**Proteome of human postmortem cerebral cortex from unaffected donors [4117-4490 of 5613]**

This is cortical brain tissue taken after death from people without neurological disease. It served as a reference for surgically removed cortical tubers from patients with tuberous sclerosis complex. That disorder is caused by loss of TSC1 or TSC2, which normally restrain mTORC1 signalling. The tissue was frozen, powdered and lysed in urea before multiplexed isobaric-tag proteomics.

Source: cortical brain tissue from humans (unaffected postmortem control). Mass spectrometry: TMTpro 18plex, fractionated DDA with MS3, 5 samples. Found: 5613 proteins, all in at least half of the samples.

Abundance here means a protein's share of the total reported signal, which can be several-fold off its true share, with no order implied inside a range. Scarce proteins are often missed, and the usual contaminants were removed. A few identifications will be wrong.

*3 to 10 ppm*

| gene | protein |
| --- | --- |
| AASS | Alpha-aminoadipic semialdehyde synthase, mitochondrial |
| ABCB1 | ATP-dependent translocase ABCB1 |
| ABL2 | Tyrosine-protein kinase ABL2 |
| ADAM9 | Disintegrin and metalloproteinase domain-containing protein 9 |
| ADCYAP1R1 | Pituitary adenylate cyclase-activating polypeptide type I receptor |
| ADGRB2 | Adhesion G protein-coupled receptor B2 |
| ADISSP | Adipose-secreted signaling protein |
| AGFG2 | Arf-GAP domain and FG repeat-containing protein 2 |
| AGO2 | Protein argonaute-2 |
| AHSP | Alpha-hemoglobin-stabilizing protein |
| AKT1S1 | Proline-rich AKT1 substrate 1 |
| ALG5 | Dolichyl-phosphate beta-glucosyltransferase |
| AMPD3 | AMP deaminase 3 |
| ANKRD13D | Ankyrin repeat domain-containing protein 13D |
| ANKRD29 | Ankyrin repeat domain-containing protein 29 |
| ANKRD44 | Serine/threonine-protein phosphatase 6 regulatory ankyrin repeat subunit B |
| AP1S1 | AP-1 complex subunit sigma-1A |
| APOC2 | Apolipoprotein C-II |
| ARFGEF1 | Brefeldin A-inhibited guanine nucleotide-exchange protein 1 |
| ARHGAP17 | Rho GTPase-activating protein 17 |
| ARHGEF10L | Rho guanine nucleotide exchange factor 10-like protein |
| ARL5A/ARL5B | ADP-ribosylation factor-like protein 5A |
| ARMC6 | Armadillo repeat-containing protein 6 |
| ARSA | Arylsulfatase A |
| ARVCF | Splicing regulator ARVCF |
| ASH2L | Set1/Ash2 histone methyltransferase complex subunit ASH2 |
| ASIC1 | Acid-sensing ion channel 1 |
| ASPHD2 | Aspartate beta-hydroxylase domain-containing protein 2 |
| ASPSCR1 | Tether containing UBX domain for GLUT4 |
| ASTN2 | Astrotactin-2 |
| ATXN3 | Ataxin-3 |
| AUP1 | Lipid droplet-regulating VLDL assembly factor AUP1 |
| AZI2 | 5-azacytidine-induced protein 2 |
| BAALC | Brain and acute leukemia cytoplasmic protein |
| BAG2 | BAG family molecular chaperone regulator 2 |
| BAX | Apoptosis regulator BAX |
| BCAR1 | Breast cancer anti-estrogen resistance protein 1 |
| BORCS5 | BLOC-1-related complex subunit 5 |
| BRINP1 | BMP/retinoic acid-inducible neural-specific protein 1 |
| BTBD17 | BTB/POZ domain-containing protein 17 |
| C1QA | Complement C1q subcomponent subunit A |
| C1S | Complement C1s subcomponent |
| C2CD2 | C2 domain-containing protein 2 |
| C2orf69 | Mitochondrial protein C2orf69 |
| C2orf88 | Small membrane A-kinase anchor protein |
| C7 | Complement component C7 |
| CA14 | Carbonic anhydrase 14 |
| CABLES1 | CDK5 and ABL1 enzyme substrate 1 |
| CACNA1C | Voltage-dependent L-type calcium channel subunit alpha-1C |
| CACNG8 | Voltage-dependent calcium channel gamma-8 subunit |
| CAD | Multifunctional protein CAD |
| CASP3 | Caspase-3 |
| CAV2 | Caveolin-2 |
| CC2D1B | Coiled-coil and C2 domain-containing protein 1B |
| CCDC50 | Coiled-coil domain-containing protein 50 |
| CDIPT | CDP-diacylglycerol--inositol 3-phosphatidyltransferase |
| CELF4 | CUGBP Elav-like family member 4 |
| CERS2 | Ceramide synthase 2 |
| CFAP20 | Cilia- and flagella-associated protein 20 |
| CIAO1 | Probable cytosolic iron-sulfur protein assembly protein CIAO1 |
| CIAO2B | Cytosolic iron-sulfur assembly component 2B |
| CLCN7 | H(+)/Cl(-) exchange transporter 7 |
| CLDN10 | Claudin-10 |
| CLEC2L | C-type lectin domain family 2 member L |
| CLPX | ATP-dependent clpX-like chaperone, mitochondrial |
| CNNM4 | Metal transporter CNNM4 |
| CNOT9 | CCR4-NOT transcription complex subunit 9 |
| COBL | Protein cordon-bleu |
| COG7 | Conserved oligomeric Golgi complex subunit 7 |
| COMMD1 | COMM domain-containing protein 1 |
| COMTD1 | Catechol O-methyltransferase domain-containing protein 1 |
| CORO2A | Coronin-2A |
| COX17 | Cytochrome c oxidase copper chaperone |
| CPD | Carboxypeptidase D |
| CPM | Carboxypeptidase M |
| CTH | Cystathionine gamma-lyase |
| CTIF | CBP80/20-dependent translation initiation factor |
| CTNNBL1 | Beta-catenin-like protein 1 |
| CTSZ | Cathepsin Z |
| CUEDC1 | CUE domain-containing protein 1 |
| CWC27 | Spliceosome-associated protein CWC27 homolog |
| CYBC1 | Cytochrome b-245 chaperone 1 |
| DDX23 | Probable ATP-dependent RNA helicase DDX23 |
| DENND4B | DENN domain-containing protein 4B |
| DENND4C | DENN domain-containing protein 4C |
| DGKG | Diacylglycerol kinase gamma |
| DGKQ | Diacylglycerol kinase theta |
| DHCR7 | 7-dehydrocholesterol reductase |
| DHRS7B | Dehydrogenase/reductase SDR family member 7B |
| DHX29 | ATP-dependent RNA helicase DHX29 |
| DHX36 | ATP-dependent DNA/RNA helicase DHX36 |
| DNAJB14 | DnaJ homolog subfamily B member 14 |
| DTX3 | Probable E3 ubiquitin-protein ligase DTX3 |
| DYNLT3 | Dynein light chain Tctex-type 3 |
| EFEMP1 | EGF-containing fibulin-like extracellular matrix protein 1 |
| ELAPOR2 | Endosome/lysosome-associated apoptosis and autophagy regulator family member 2 |
| ELFN2 | Protein phosphatase 1 regulatory subunit 29 |
| ELMOD1 | ELMO domain-containing protein 1 |
| ELP2 | Elongator complex protein 2 |
| EMC10 | ER membrane protein complex subunit 10 |
| ENY2 | Transcription and mRNA export factor ENY2 |
| EPHX4 | Epoxide hydrolase 4 |
| EPS8 | Epidermal growth factor receptor kinase substrate 8 |
| ERGIC3 | Endoplasmic reticulum-Golgi intermediate compartment protein 3 |
| F9 | Coagulation factor IX |
| FAM219A | Protein FAM219A |
| FBXO7 | F-box only protein 7 |
| FEN1 | Flap endonuclease 1 |
| FEZ1 | Fasciculation and elongation protein zeta-1 |
| FGFR1OP2 | FGFR1 oncogene partner 2 |
| FKBP5 | Peptidyl-prolyl cis-trans isomerase FKBP5 |
| FKBP9 | Peptidyl-prolyl cis-trans isomerase FKBP9 |
| FNBP1L | Formin-binding protein 1-like |
| FNDC3A | Fibronectin type-III domain-containing protein 3A |
| FNTB | Protein farnesyltransferase subunit beta |
| FOXK1 | Forkhead box protein K1 |
| FRMPD4 | FERM and PDZ domain-containing protein 4 |
| GAB1 | GRB2-associated-binding protein 1 |
| GABRA4 | Gamma-aminobutyric acid receptor subunit alpha-4 |
| GABRA5 | Gamma-aminobutyric acid receptor subunit alpha-5 |
| GARNL3 | GTPase-activating Rap/Ran-GAP domain-like protein 3 |
| GATB | Glutamyl-tRNA(Gln) amidotransferase subunit B, mitochondrial |
| GFOD1 | Glucose-fructose oxidoreductase domain-containing protein 1 |
| GGACT | Gamma-glutamylaminecyclotransferase |
| GHDC | GH3 domain-containing protein |
| GLDC | Glycine dehydrogenase (decarboxylating), mitochondrial |
| GLMN | Glomulin |
| GOLGA4 | Golgin subfamily A member 4 |
| GRAMD1A | Protein Aster-A |
| GRK3 | G protein-coupled receptor kinase 3 |
| GRK6 | G protein-coupled receptor kinase 6 |
| HAX1 | HCLS1-associated protein X-1 |
| HDDC2 | 5'-deoxynucleotidase HDDC2 |
| HECTD1 | E3 ubiquitin-protein ligase HECTD1 |
| HECW1 | E3 ubiquitin-protein ligase HECW1 |
| HMBS | Porphobilinogen deaminase |
| HS1BP3 | HCLS1-binding protein 3 |
| IDS | Iduronate 2-sulfatase |
| IFI16 | Gamma-interferon-inducible protein 16 |
| IGHV1-69/IGHV1-69D | Immunoglobulin heavy variable 1-69 |
| IGHV3-64D | Immunoglobulin heavy variable 3-64D |
| ILKAP | Integrin-linked kinase-associated serine/threonine phosphatase 2C |
| INPP5D | Phosphatidylinositol 3,4,5-trisphosphate 5-phosphatase 1 |
| IP6K1 | Inositol hexakisphosphate kinase 1 |
| ITGA1 | Integrin alpha-1 |
| ITGB5 | Integrin beta-5 |
| ITPKB | Inositol-trisphosphate 3-kinase B |
| ITPR2 | Inositol 1,4,5-trisphosphate-gated calcium channel ITPR2 |
| KANK2 | KN motif and ankyrin repeat domain-containing protein 2 |
| KCNB1 | Potassium voltage-gated channel subfamily B member 1 |
| KCTD21 | BTB/POZ domain-containing protein KCTD21 |
| KIAA0930 | Uncharacterized protein KIAA0930 |
| KLC4 | Kinesin light chain 4 |
| KSR1 | Kinase suppressor of Ras 1 |
| LIPA | Lysosomal acid lipase/cholesteryl ester hydrolase |
| LMTK2 | Serine/threonine-protein kinase LMTK2 |
| LPCAT4 | Lysophospholipid acyltransferase LPCAT4 |
| LRG1 | Leucine-rich alpha-2-glycoprotein |
| LTN1 | E3 ubiquitin-protein ligase listerin |
| MAP3K7 | Mitogen-activated protein kinase kinase kinase 7 |
| MAP4K3 | Mitogen-activated protein kinase kinase kinase kinase 3 |
| MAPK9 | Mitogen-activated protein kinase 9 |
| MB | Myoglobin |
| MCF2L | Guanine nucleotide exchange factor DBS |
| MEGF9 | Multiple epidermal growth factor-like domains protein 9 |
| MFN1 | Mitofusin-1 |
| MINDY3 | Ubiquitin carboxyl-terminal hydrolase MINDY-3 |
| MIPEP | Mitochondrial intermediate peptidase |
| MPP7 | MAGUK p55 subfamily member 7 |
| MRC1 | Macrophage mannose receptor 1 |
| MRPL19 | Large ribosomal subunit protein bL19m |
| MRPL24 | Large ribosomal subunit protein uL24m |
| MRPL4 | Large ribosomal subunit protein uL4m |
| MRPL40 | Large ribosomal subunit protein mL40 |
| MRPL41 | Large ribosomal subunit protein mL41 |
| MRPL43 | Large ribosomal subunit protein mL43 |
| MRPL45 | Large ribosomal subunit protein mL45 |
| MRPL48 | Large ribosomal subunit protein mL48 |
| MRPL53 | Large ribosomal subunit protein mL53 |
| MRPS17 | Small ribosomal subunit protein uS17m |
| MRPS23 | Small ribosomal subunit protein mS23 |
| MRPS28 | Small ribosomal subunit protein bS1m |
| MRPS30 | Large ribosomal subunit protein mL65 |
| MRPS5 | Small ribosomal subunit protein uS5m |
| MRPS7 | Small ribosomal subunit protein uS7m |
| MTA2 | Metastasis-associated protein MTA2 |
| MTARC1 | Mitochondrial amidoxime-reducing component 1 |
| MTIF2 | Translation initiation factor IF-2, mitochondrial |
| MTR | Methionine synthase |
| MVK | Mevalonate kinase |
| MYO1E/MYO1F | Unconventional myosin-Ie |
| MYRIP | Rab effector MyRIP |
| NAPRT | Nicotinate phosphoribosyltransferase |
| NAT14 | Probable N-acetyltransferase 14 |
| NCK1 | SH2/SH3 adapter protein NCK1 |
| NDUFAF1 | Complex I intermediate-associated protein 30, mitochondrial |
| NDUFAF3 | NADH dehydrogenase [ubiquinone] 1 alpha subcomplex assembly factor 3 |
| NDUFAF5 | Arginine-hydroxylase NDUFAF5, mitochondrial |
| NDUFAF7 | Protein arginine methyltransferase NDUFAF7, mitochondrial |
| NEBL | Nebulette |
| NECAP2 | Adaptin ear-binding coat-associated protein 2 |
| NECTIN2 | Nectin-2 |
| NIPAL3 | NIPA-like protein 3 |
| NOL3 | Nucleolar protein 3 |
| NRP1 | Neuropilin-1 |
| NSUN2 | RNA cytosine C(5)-methyltransferase NSUN2 |
| NT5C | 5'(3')-deoxyribonucleotidase, cytosolic type |
| NUBP1 | Cytosolic Fe-S cluster assembly factor NUBP1 |
| NUBP2 | Cytosolic Fe-S cluster assembly factor NUBP2 |
| NUDT16L1 | Tudor-interacting repair regulator protein |
| NUP133 | Nuclear pore complex protein Nup133 |
| NUP62 | Nuclear pore glycoprotein p62 |
| NUP98 | Nuclear pore complex protein Nup98-Nup96 |
| OLFML3 | Olfactomedin-like protein 3 |
| OSBPL10 | Oxysterol-binding protein-related protein 10 |
| OSCP1 | Protein OSCP1 |
| OTUD7B | OTU domain-containing protein 7B |
| PABPC1L2A | Polyadenylate-binding protein 1-like 2 |
| PAG1 | Phosphoprotein associated with glycosphingolipid-enriched microdomains 1 |
| PAIP2 | Polyadenylate-binding protein-interacting protein 2 |
| PARS2 | Probable proline--tRNA ligase, mitochondrial |
| PCDH17 | Protocadherin-17 |
| PDCL3 | Phosducin-like protein 3 |
| PDF | Peptide deformylase, mitochondrial |
| PDK1 | [Pyruvate dehydrogenase (acetyl-transferring)] kinase isozyme 1, mitochondrial |
| PDLIM1 | PDZ and LIM domain protein 1 |
| PF4/PF4V1 | Platelet factor 4 |
| PGBD5 | PiggyBac transposable element-derived protein 5 |
| PHACTR2 | Phosphatase and actin regulator 2 |
| PHKG1 | Phosphorylase b kinase gamma catalytic chain, skeletal muscle/heart isoform |
| PI16 | Peptidase inhibitor 16 |
| PIK3CB | Phosphatidylinositol 4,5-bisphosphate 3-kinase catalytic subunit beta isoform |
| PKIA | cAMP-dependent protein kinase inhibitor alpha |
| PMM2 | Phosphomannomutase 2 |
| POLR1A | DNA-directed RNA polymerase I subunit RPA1 |
| PPBP | Platelet basic protein |
| PPEF1 | Serine/threonine-protein phosphatase with EF-hands 1 |
| PPIG | Peptidyl-prolyl cis-trans isomerase G |
| PPP1R16B | Protein phosphatase 1 regulatory inhibitor subunit 16B |
| PPP4R1 | Serine/threonine-protein phosphatase 4 regulatory subunit 1 |
| PPP4R4 | Serine/threonine-protein phosphatase 4 regulatory subunit 4 |
| PPP6R1 | Serine/threonine-protein phosphatase 6 regulatory subunit 1 |
| PREX2 | Phosphatidylinositol 3,4,5-trisphosphate-dependent Rac exchanger 2 protein |
| PRKCI | Protein kinase C iota type |
| PRKN | E3 ubiquitin-protein ligase parkin |
| PRPF31 | U4/U6 small nuclear ribonucleoprotein Prp31 |
| PRRT1 | Proline-rich transmembrane protein 1 |
| PSMB8 | Proteasome subunit beta type-8 |
| PSME3 | Proteasome activator complex subunit 3 |
| PURG | Purine-rich element-binding protein gamma |
| PXN | Paxillin |
| PYCR2 | Pyrroline-5-carboxylate reductase 2 |
| PYURF | Protein preY, mitochondrial |
| QNG1 | Queuosine 5'-phosphate N-glycosylase/hydrolase |
| RAB11FIP2 | Rab11 family-interacting protein 2 |
| RAB15 | Ras-related protein Rab-15 |
| RAB30 | Ras-related protein Rab-30 |
| RAB33B | Ras-related protein Rab-33B |
| RABL2B/RABL2A | Rab-like protein 2B |
| RABL3 | Rab-like protein 3 |
| RAPGEF1 | Rap guanine nucleotide exchange factor 1 |
| RBP7 | Retinoid-binding protein 7 |
| RCC1 | Regulator of chromosome condensation |
| RENBP | N-acylglucosamine 2-epimerase |
| RGS20 | Regulator of G-protein signaling 20 |
| RIMOC1 | RAB7A-interacting MON1-CCZ1 complex subunit 1 |
| RLBP1 | Retinaldehyde-binding protein 1 |
| RNASET2 | Ribonuclease T2 |
| ROMO1 | Reactive oxygen species modulator 1 |
| RPAP3 | RNA polymerase II-associated protein 3 |
| RRM2B | Ribonucleoside-diphosphate reductase subunit M2 B |
| SAA4 | Serum amyloid A-4 protein |
| SCN1B | Sodium channel regulatory subunit beta-1 |
| SCN8A | Sodium channel protein type 8 subunit alpha |
| SCO2 | Protein SCO2 homolog, mitochondrial |
| SEC63 | Translocation protein SEC63 homolog |
| SEH1L | Nucleoporin SEH1 |
| SEPHS1 | Selenide, water dikinase 1 |
| SF3A2 | Splicing factor 3A subunit 2 |
| SLC22A23 | Solute carrier family 22 member 23 |
| SLC25A51/SLC25A52 | Mitochondrial nicotinamide adenine dinucleotide transporter SLC25A51 |
| SLC2A12 | Solute carrier family 2, facilitated glucose transporter member 12 |
| SLC39A7 | Zinc transporter SLC39A7 |
| SMAD2 | Mothers against decapentaplegic homolog 2 |
| SMCR8 | Guanine nucleotide exchange protein SMCR8 |
| SMIM18 | Small integral membrane protein 18 |
| SMN1 | Survival motor neuron protein |
| SMYD5 | Protein-lysine N-trimethyltransferase SMYD5 |
| SNRPC | U1 small nuclear ribonucleoprotein C |
| SNX17 | Sorting nexin-17 |
| SNX18 | Sorting nexin-18 |
| SON | Protein SON |
| SORBS3 | Vinexin |
| SORCS2 | VPS10 domain-containing receptor SorCS2 |
| SOS1 | Son of sevenless homolog 1 |
| SPATS2L | SPATS2-like protein |
| SPCS3 | Signal peptidase complex subunit 3 |
| SPOCK2 | Testican-2 |
| SPTLC2 | Serine palmitoyltransferase 2 |
| SRRM1 | Serine/arginine repetitive matrix protein 1 |
| STAMBPL1 | AMSH-like protease |
| STARD7/BRIP1 | StAR-related lipid transfer protein 7, mitochondrial |
| STAT2 | Signal transducer and activator of transcription 2 |
| STAU2 | Double-stranded RNA-binding protein Staufen homolog 2 |
| STBD1 | Starch-binding domain-containing protein 1 |
| STK11 | Serine/threonine-protein kinase STK11 |
| STK25 | Serine/threonine-protein kinase 25 |
| STMN4 | Stathmin-4 |
| STRADA | STE20-related kinase adapter protein alpha |
| STT3B | Dolichyl-diphosphooligosaccharide--protein glycosyltransferase subunit STT3B |
| STX17 | Syntaxin-17 |
| SUN2 | SUN domain-containing protein 2 |
| SUPV3L1 | ATP-dependent RNA helicase SUPV3L1, mitochondrial |
| SYT11 | Synaptotagmin-11 |
| SYT2 | Synaptotagmin-2 |
| TAX1BP3 | Tax1-binding protein 3 |
| TBC1D1 | TBC1 domain family member 1 |
| TBC1D5 | TBC1 domain family member 5 |
| TBC1D7 | TBC1 domain family member 7 |
| TCEA1 | Transcription elongation factor A protein 1 |
| TCF25 | Ribosome quality control complex subunit TCF25 |
| TENM4 | Teneurin-4 |
| THEMIS | Protein THEMIS |
| THSD7A | Thrombospondin type-1 domain-containing protein 7A |
| TIMM10B | Mitochondrial import inner membrane translocase subunit Tim10 B |
| TIMM8B | Mitochondrial import inner membrane translocase subunit Tim8 B |
| TLE4/TLE1/TLE2 | Transducin-like enhancer protein 4 |
| TM7SF2 | Delta(14)-sterol reductase TM7SF2 |
| TM9SF4 | Transmembrane 9 superfamily member 4 |
| TMCC1 | Transmembrane and coiled-coil domains protein 1 |
| TMEM143 | Transmembrane protein 143 |
| TMEM222 | Transmembrane protein 222 |
| TMEM230 | Transmembrane protein 230 |
| TMEM38A | Trimeric intracellular cation channel type A |
| TMEM63B | Mechanosensitive cation channel TMEM63B |
| TMEM68 | DGAT1/2-independent enzyme synthesizing storage lipids |
| TMOD3 | Tropomodulin-3 |
| TNXB | Tenascin-X |
| TOMM40L | Mitochondrial import receptor subunit TOM40B |
| TOR1A | Torsin-1A |
| TOR1AIP2 | Torsin-1A-interacting protein 2 |
| TRAF2 | TNF receptor-associated factor 2 |
| TRIM47 | E3 ubiquitin-protein ligase TRIM47 |
| TRIP6 | Thyroid receptor-interacting protein 6 |
| TRIR | Telomerase RNA component interacting RNase |
| TTL | Tubulin--tyrosine ligase |
| TUBGCP3 | Gamma-tubulin complex component 3 |
| U2SURP | U2 snRNP-associated SURP motif-containing protein |
| UBE2E1/UBE2E2/UBE2E3 | Ubiquitin-conjugating enzyme E2 E1 |
| UBE2R2 | Ubiquitin-conjugating enzyme E2 R2 |
| UBQLN4 | Ubiquilin-4 |
| UBXN1 | UBX domain-containing protein 1 |
| UBXN2B | UBX domain-containing protein 2B |
| UFSP2 | Ufm1-specific protease 2 |
| UNC5A | Netrin receptor UNC5A |
| UPF2 | Regulator of nonsense transcripts 2 |
| UQCC6 | Ubiquinol-cytochrome c reductase complex assembly factor 6 |
| UVRAG | UV radiation resistance-associated gene protein |
| VAMP5 | Vesicle-associated membrane protein 5 |
| VPS25 | Vacuolar protein-sorting-associated protein 25 |
| VPS37A | Vacuolar protein sorting-associated protein 37A |
| VWA1 | von Willebrand factor A domain-containing protein 1 |
| WBP11 | WW domain-binding protein 11 |
| WDR24 | GATOR2 complex protein WDR24 |
| WDR87 | WD repeat-containing protein 87 |
| WIPF3 | WAS/WASL-interacting protein family member 3 |
| XRN2 | 5'-3' exoribonuclease 2 |
| YJEFN3 | YjeF N-terminal domain-containing protein 3 |
| YME1L1 | ATP-dependent zinc metalloprotease YME1L1 |
| YTHDF2 | YTH domain-containing family protein 2 |
| ZDHHC5 | Palmitoyltransferase ZDHHC5 |
| ZER1 | Protein zer-1 homolog |
| ZNF706 | Zinc finger protein 706 |
| ZPR1 | Zinc finger protein ZPR1 |